== Mus musculus Pclo (Protein piccolo) ==

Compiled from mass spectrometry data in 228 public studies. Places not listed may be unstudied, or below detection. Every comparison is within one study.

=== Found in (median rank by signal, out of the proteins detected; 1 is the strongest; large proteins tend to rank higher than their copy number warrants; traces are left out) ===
- prefrontal cortex	no. 100 of 5600 (4 studies, 27 to 200)
- medial prefrontal cortex	no. 170 of 2400 (1 study)
- thalamus	no. 320 of 5200 (2 studies, 45 to 600)
- Purkinje cells	no. 250 of 2600 (1 study)
- cerebral cortex	no. 400 of 4500 (15 studies, middle half 170 to 830)
- ventral tegmental area	no. 350 of 3200 (1 study)
- brain	no. 440 of 4400 (46 studies, middle half 190 to 1200)
- cultured hippocampal neurons	no. 490 of 4400 (1 study)
- striatum	no. 530 of 4700 (11 studies, middle half 320 to 920)
- hippocampus	no. 520 of 4100 (45 studies, middle half 210 to 1000)
- hippocampal graft (Homo sapiens with Mus musculus)	no. 830 of 7600 (1 study)
- motor cortex	no. 460 of 2100 (1 study)
- forebrain	no. 690 of 4700 (2 studies, 630 to 740)
- mixed forebrain culture	no. 600 of 3300 (1 study)
- frontal cortex	no. 770 of 5400 (2 studies, 600 to 930)
- dentate gyrus	no. 650 of 3800 (2 studies, 570 to 740)
- cortical GFP-negative cells	no. 730 of 3900 (2 studies, 600 to 860)
- quadriceps muscle	no. 750 of 4000 (1 study)
- cerebellum	no. 730 of 3600 (11 studies, middle half 530 to 910)
- cortex	no. 630 of 2500 (5 studies, 210 to 2200)
- nucleus accumbens	no. 670 of 1900 (3 studies, 300 to 1600)
- corpus callosum	no. 1200 of 5100 (2 studies, 310 to 2000)
- cortical neurons (Mus musculus with West Nile virus)	no. 1100 of 4800 (1 study)
- olfactory bulb	no. 1000 of 3600 (3 studies, 420 to 1300)
- primary neurons	no. 1700 of 9200 (1 study)
- caudate putamen	no. 660 of 1500 (1 study)
- hippocampal neurons	no. 1500 of 7300 (2 studies, 1200 to 1800)
- cortical neurons	no. 1200 of 4800 (8 studies, middle half 530 to 2100)
- retina	no. 1200 of 4500 (11 studies, middle half 1000 to 2200)
- hypothalamus	no. 1300 of 3900 (9 studies, middle half 890 to 1300)
- hippocampal CA pyramidal cell layer	no. 1300 of 3800 (1 study)
- neural retina	no. 1700 of 6200 (2 studies, 860 to 2600)
- midbrain	no. 1600 of 5100 (1 study)
- MIN6 cells	no. 2100 of 8300 (1 study)
- medial forebrain bundle	no. 900 of 1500 (1 study)
- forearm bone	no. 1900 of 6400 (1 study)
- spinal cord	no. 1400 of 3300 (3 studies, 1400 to 2000)
- RAW264.7 cells (Mus musculus with Streptococcus suis)	no. 1400 of 2800 (1 study)
- cortico-hippocampal neurons	no. 1600 of 3800 (1 study)
- ventral mesencephalon	no. 1000 of 1500 (1 study)
- pancreatic islets	no. 2200 of 7200 (4 studies, 1300 to 3600)
- dentate gyrus granule cell layer	no. 1700 of 3700 (1 study)
- triceps brachii muscle	no. 1200 of 2000 (1 study)
- brainstem	no. 2100 of 5000 (2 studies, 2000 to 2300)
- microglia	no. 2700 of 7300 (2 studies, 210 to 5200)
- spleen	no. 3500 of 7000 (2 studies, 3400 to 3700)
- small intestine	no. 3100 of 5200 (1 study)
- LM3 cells	no. 3300 of 5800 (1 study)
- stomach	no. 4300 of 7700 (2 studies, 4000 to 4600)
- lung	no. 3800 of 6000 (2 studies, 3500 to 4200)
- skin fibroblasts	no. 3700 of 5400 (1 study)
- large intestine	no. 4500 of 7300 (1 study)
- astrocytes	no. 4300 of 6200 (1 study)
- gonadal white adipocytes	no. 5200 of 7600 (1 study)

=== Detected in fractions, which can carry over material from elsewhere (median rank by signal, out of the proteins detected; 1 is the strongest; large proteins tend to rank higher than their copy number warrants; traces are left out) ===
- cerebral cortex, synaptic membranes	no. 24 of 1100 (1 study)
- cerebral cortex, synaptoneurosomes	no. 58 of 5500 (2 studies, 18 to 97)
- brain, synaptoneurosomes	no. 52 of 4300 (1 study)
- hippocampus, autophagic vesicles	no. 35 of 1800 (1 study)
- brain, synaptic vesicles	no. 55 of 3100 (1 study)
- hippocampus, FACS-sorted mossy fiber synaptosomes	no. 53 of 2400 (1 study)
- brain, membranes	no. 100 of 3900 (3 studies, 28 to 330)
- brain, synaptosomes	no. 82 of 1800 (1 study)
- cerebral cortex, synaptic fraction	no. 84 of 1700 (1 study)
- brain, RNA-bound proteins (XRNAX)	no. 71 of 670 (1 study)
- spinal cord, insoluble fraction	no. 190 of 3800 (1 study)
- prefrontal cortex, synaptic membranes	no. 190 of 3100 (1 study)
- striatum synaptosomes, synaptosomes	no. 200 of 2500 (1 study)
- synaptosomes	no. 200 of 2300 (2 studies, 190 to 200)
- hippocampus, synaptic membranes	no. 240 of 2900 (1 study)
- striatum, synaptosomes	no. 400 of 4300 (2 studies, 40 to 750)
- brain, mitochondria	no. 320 of 2700 (2 studies, 190 to 460)
- cerebellum, synaptic membranes	no. 390 of 3000 (1 study)
- cerebral cortex, synaptosomes	no. 570 of 6400 (2 studies, 59 to 1100)
- frontal cortex, synaptosomes	no. 390 of 2800 (1 study)
- striatum, synaptic membranes	no. 430 of 2700 (2 studies, 400 to 450)
- MIN6 cells, culture medium	no. 280 of 1100 (1 study)
- hippocampus, synaptosomes	no. 590 of 3900 (6 studies, 44 to 1000)
- forebrain, integral membranes	no. 460 of 1900 (1 study)
- brain and spinal cord, myelin	no. 800 of 4400 (1 study)

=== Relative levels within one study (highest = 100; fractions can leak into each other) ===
- cerebellum 100, telencephalon 86, spleen 32, lung 29, down to heart 21
- brain 100, liver 19, kidney 14
- brain 100, liver 18, kidney 17
- brain 100, small intestine 35, spleen 30, bone marrow 28, down to large intestine 14
- dorsal spinal cord 100, dorsal root ganglion 12, sciatic nerve 7

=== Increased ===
- brain of C57BL/6J mice; 4 weeks vs 1 week of age: 2.7x (n=9)
- medium conditioned for 24 h by gonadal white adipose tissue adipocytes from high-fat-diet-fed mice; medium from Atg7 knockout adipocytes vs medium from wild type adipocytes, both on high-fat diet: 1.8x (n=4)
- kidney of C57BL/6J mice; 4 weeks vs 1 week of age: 2x (n=10)
- oocytes isolated from mouse ovaries; postnatal day 15 vs day 10: 1.6x (n=6)
- subcutaneous white adipose tissue of male C57BL/6J mice; cold (5 °C) vs thermoneutral (30 °C), 3 weeks: 1.8x (n=5)

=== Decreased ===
- cultured primary cortical neurons from mouse embryos (DIV7); glutamate (30 min) vs untreated: 1.6x (n=3)
- whole lung of C57BL/6 mice; old (24 months) vs young (3 months): quantified only in young (n=4)
- CD11b-positive microglia isolated from cerebrum of mice; APP NL-G-F knock-in vs wild type, 12 months old: 3.2x (n=3)
- pancreatic islets of female mice; beta-cell Vps41 knockout vs floxed control: 2.8x (n=3)
- YFP-high sorted Purkinje neurons of mice; Mfn2 knockout vs control, at 8 weeks: 1.8x (n=3)
- striatum of mice; R6/2 vs non-carrier, both with astrocyte-targeted ZFP: 1.5x (n=3)
- synaptic membrane fraction from striatum of mice; glutamatergic neuron-specific Fbxo7 knockout vs wild type: 1.7x (n=3)

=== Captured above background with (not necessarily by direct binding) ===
- pull-downs with anti-gephyrin or control binders from cortex and hippocampus lysates of adult C57BL/6J mice; anti-gephyrin DARPin-hFc 27G2 pull-down vs control DARPin E3_5-hFc pull-down: quantified only in DARPin 27G2 (n=3, technical repeats)
- streptavidin pull-downs of biotinylated proteins from brain of adult mice; Nex-TurboID vs wild type without TurboID: 3.3x (n=3)
- streptavidin pull-downs from brainstem of adult mice; TH-Cre;Rosa26-TurboID biotinylated-protein pull-down vs wild-type without TurboID: 6.3x (n=3)
- biotin-labeled proteins enriched from mouse cerebellum after in vivo photo-proximity labeling with GRID2 nanobody Nb381-DBF and labeling reagent 2; light irradiation (100 mA) vs no light: 2.3x (n=2)
- biotin-labeled proteins enriched from mouse cerebellum after in vivo photo-proximity labeling with labeling reagent 2; Nb381-DBF (GRID2-targeted) vs MBF-COOH photosensitizer: 2.4x (n=2)
- anti-DDX41 or IgG immunoprecipitates from mouse retina; anti-DDX41 pull-down from wild-type vs IgG control pull-down: 2.9x (n=4)
- streptavidin pull-downs from somatosensory cortex of Tlx3-Cre mice (layer 5 IT neurons); PSD-targeted TurboID vs no TurboID: 2.4x (n=2)
- streptavidin pull-downs from striatum of adult mice with APEX2 expressed in dopaminergic neurons; APEX2 labeling vs APEX2-negative control: 10x (n=4)

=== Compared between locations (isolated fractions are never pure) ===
- Mus musculus; isolated brain endothelial cells vs full brain tissue: 680x lower (n=4)
- Mus musculus synaptic membranes; cerebellum vs hippocampus, males: 1.6x lower (n=4)
- Mus musculus; GFP-positive interneurons vs GFP-negative cells, both from sham mice: 3x lower (n=6)
- Mus musculus; dorsal spinal cord vs dorsal root ganglia: 8.3x higher (n=6)
- Mus musculus; kidney vs brain: 7.5x lower (n=2)
- Mus musculus; kidney vs brain: 6x lower (n=2)
- Mus musculus; liver vs brain: 5.3x lower (n=2)
- Mus musculus; liver vs brain: 5.6x lower (n=2)

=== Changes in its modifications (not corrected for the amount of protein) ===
- S1149 phosphorylation (Q9QYX7): cultured hippocampal neurons from mouse embryos (DIV21); high KCl (56 mM, 5 min) vs low KCl (5.6 mM, 5 min): 1.7x higher (n=4)
- S1309 phosphorylation (Q9QYX7): hippocampus of adult male C57BL/6N mice; pilocarpine-induced status epilepticus vs mock treatment, both 24 h after, diazepam given to both: 1.3x lower (n=4)
- S131 phosphorylation (Q9QYX7): cortex of 4-6 week-old mice; TrkC D240A;D242A knock-in vs wild type: 1.5x higher (n=4)
- S1341 phosphorylation (Q9QYX7): striatum of mice; low dose SKF vs vehicle: 10x lower (n=4)
- S1439 phosphorylation (Q9QYX7): cultured hippocampal neurons from mouse embryos (DIV21); high KCl (56 mM, 5 min) vs low KCl (5.6 mM, 5 min): 1.5x lower (n=4)
- S1538 phosphorylation (Q9QYX7): cultured hippocampal neurons from mouse embryos (DIV21); high KCl (56 mM, 5 min) vs low KCl (5.6 mM, 5 min): 1.9x lower (n=4)
- S1575 phosphorylation (Q9QYX7): brain (anterior left hemisphere) of mice; P301S (PS19) tauopathy model vs wild type: 1.6x lower (n=4)
- S1772 phosphorylation (Q9QYX7): cultured hippocampal neurons from mouse embryos (DIV21); high KCl (56 mM, 5 min) vs low KCl (5.6 mM, 5 min): 1.5x higher (n=4)
- S1829 phosphorylation (Q9QYX7): cultured hippocampal neurons from mouse embryos (DIV21); high KCl (56 mM, 5 min) vs low KCl (5.6 mM, 5 min): 1.6x lower (n=4)
- S2288 phosphorylation (Q9QYX7): brain (anterior left hemisphere) of mice; P301S (PS19) tauopathy model vs wild type: 2.9x higher (n=4)
- S2288 phosphorylation (Q9QYX7): cultured hippocampal neurons from mouse embryos (DIV21); high KCl (56 mM, 5 min) vs low KCl (5.6 mM, 5 min): 1.8x lower (n=4)
- S2495 phosphorylation (Q9QYX7): cultured hippocampal neurons from mouse embryos (DIV21); high KCl (56 mM, 5 min) vs low KCl (5.6 mM, 5 min): 1.5x higher (n=4)
- S345 phosphorylation (Q9QYX7): cultured hippocampal neurons from mouse embryos (DIV21); high KCl (56 mM, 5 min) vs low KCl (5.6 mM, 5 min): 1.9x lower (n=4)
- S3582 phosphorylation (Q9QYX7): cultured hippocampal neurons from mouse embryos (DIV21); high KCl (56 mM, 5 min) vs low KCl (5.6 mM, 5 min): 1.5x lower (n=4)
- S3610 phosphorylation (Q9QYX7): brain (anterior left hemisphere) of mice; P301S (PS19) tauopathy model vs wild type: 1.5x higher (n=4)
- S3616 phosphorylation (Q9QYX7): striatum of mice; low dose SKF vs vehicle: 3.2x lower (n=4)
- S379 phosphorylation (Q9QYX7): hippocampus of adult male C57BL/6N mice; pilocarpine-induced status epilepticus vs mock treatment, both 4 h after, diazepam given to both: 1.4x lower (n=4)
- S3936 phosphorylation (Q9QYX7): brain (anterior left hemisphere) of mice; P301S (PS19) tauopathy model vs wild type: 1.5x higher (n=4)
- S3936 phosphorylation (Q9QYX7): cultured hippocampal neurons from mouse embryos (DIV21); high KCl (56 mM, 5 min) vs low KCl (5.6 mM, 5 min): 1.4x higher (n=4)
- S4544 phosphorylation (Q9QYX7): cultured hippocampal neurons from mouse embryos (DIV21); high KCl (56 mM, 5 min) vs low KCl (5.6 mM, 5 min): 2.7x lower (n=4)
- S4580+T4583+S4598 phosphorylation (Q9QYX7): cortex of 4-6 week-old mice; TrkC D240A;D242A knock-in vs wild type: 1.3x lower (n=4)
- S4598 phosphorylation (Q9QYX7): cortex of 4-6 week-old mice; TrkC D240A;D242A knock-in vs wild type: 2.5x lower (n=4)
- S4784 phosphorylation (Q9QYX7): cortex of 4-6 week-old mice; TrkC D240A;D242A knock-in vs wild type: 1.5x lower (n=4)
- S4784 phosphorylation (Q9QYX7): cultured hippocampal neurons from mouse embryos (DIV21); high KCl (56 mM, 5 min) vs low KCl (5.6 mM, 5 min): 1.6x lower (n=4)
- S4805 phosphorylation (Q9QYX7): cortex of 4-6 week-old mice; TrkC D240A;D242A knock-in vs wild type: 1.7x lower (n=4)
- S4806 phosphorylation (Q9QYX7): cultured hippocampal neurons from mouse embryos (DIV21); high KCl (56 mM, 5 min) vs low KCl (5.6 mM, 5 min): 1.7x lower (n=4)
- S4814 phosphorylation (Q9QYX7): cortex of 4-6 week-old mice; TrkC D240A;D242A knock-in vs wild type: 1.7x lower (n=4)
- S4820+S4824 phosphorylation (Q9QYX7): cortex of 4-6 week-old mice; TrkC D240A;D242A knock-in vs wild type: 1.9x lower (n=4)
- S617+S625 phosphorylation (Q9QYX7): cortex of 4-6 week-old mice; TrkC D240A;D242A knock-in vs wild type: 1.4x higher (n=4)
- S769 phosphorylation (Q9QYX7): cultured hippocampal neurons from mouse embryos (DIV21); high KCl (56 mM, 5 min) vs low KCl (5.6 mM, 5 min): 1.6x lower (n=4)
- T112 phosphorylation (Q9QYX7): cortex of 4-6 week-old mice; TrkC D240A;D242A knock-in vs wild type: 1.4x higher (n=4)
- T2186 phosphorylation (Q9QYX7): cultured hippocampal neurons from mouse embryos (DIV21); high KCl (56 mM, 5 min) vs low KCl (5.6 mM, 5 min): 2x lower (n=4)
- T2277 phosphorylation (Q9QYX7): cultured hippocampal neurons from mouse embryos (DIV21); high KCl (56 mM, 5 min) vs low KCl (5.6 mM, 5 min): 1.6x lower (n=4)
- T3684 phosphorylation (Q9QYX7): cortex of 4-6 week-old mice; TrkC D240A;D242A knock-in vs wild type: 1.8x higher (n=4)
- T4495 phosphorylation (Q9QYX7): mouse mammary tumour cells with a conditional p38a (Mapk14) allele, SILAC-labelled cultures, phosphopeptide-enriched; p38a deletion (4-hydroxytamoxifen) vs ethanol vehicle: 16x lower (n=7)
- T4583+S4598 phosphorylation (Q9QYX7): cortex of 4-6 week-old mice; TrkC D240A;D242A knock-in vs wild type: 1.6x lower (n=4)
- Y4047 phosphorylation (Q9QYX7): cultured hippocampal neurons from mouse embryos (DIV21); high KCl (56 mM, 5 min) vs low KCl (5.6 mM, 5 min): 1.6x higher (n=4)